**Sus scrofa RAB11A – Ras-related protein Rab-11A [Q52NJ1]**

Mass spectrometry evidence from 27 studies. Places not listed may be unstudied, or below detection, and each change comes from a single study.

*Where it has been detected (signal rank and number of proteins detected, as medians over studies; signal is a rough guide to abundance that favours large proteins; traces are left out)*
  pituitary gland — #200 of 6400 (1 study)
  kidney — #250 of 3300 (1 study)
  longissimus dorsi muscle — #310 of 5100 (1 study)
  WSL cells — #270 of 3300 (2 studies, 250 to 300)
  airway leukocytes — #270 of 2400 (1 study)
  jejunum — #210 of 1300 (1 study)
  glomerulus — #230 of 1400 (1 study)
  feces (microbial community with Sus scrofa domesticus) — #86 of 160 (1 study)
  jejunum (Sus scrofa domesticus with Porcine epidemic diarrhea virus) — #250 of 1300 (1 study)
  endometrium — #650 of 5100 (1 study)
  blood plasma — #320 of 1000 (1 study)
  granulosa cells — #650 of 4300 (1 study)
  bladder urothelium — #220 of 490 (1 study)
  artery — #500 of 2100 (1 study)
  adenohypophysis — #670 of 2600 (1 study)
  IPEC-J2 cells (Sus scrofa with Salmonella enterica) — #610 of 2100 (1 study)
  IPEC-J2 cells — #600 of 2000 (1 study)
  maxillary alveolar bone — #300 of 430 (1 study)
  lung — #1000 of 4200 (2 studies, 380 to 1700)
  liver — #800 of 1500 (1 study)
  heart left ventricle — #760 of 1300 (1 study)
  heart — #920 of 1700 (1 study)
  liver — #970 of 1900 (1 study)
  skeletal muscle — #960 of 1800 (2 studies, 870 to 1100)
  caudate nucleus — #2400 of 5100 (1 study)
  cerebral cortex — #2400 of 4600 (1 study)
  anterior pituitary cells — #3500 of 6400 (1 study)

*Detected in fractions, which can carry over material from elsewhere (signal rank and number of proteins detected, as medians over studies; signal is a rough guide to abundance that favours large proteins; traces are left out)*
  gastric parietal cells, tubulovesicles — #3 of 2400 (1 study)
  gastric parietal cells, stimulation-associated vesicles — #8 of 2400 (1 study)
  seminal plasma, extracellular vesicles — #120 of 1700 (1 study)
  milk, extracellular vesicles — #82 of 280 (1 study)
  artery, decellularized extracellular matrix — #650 of 2400 (1 study)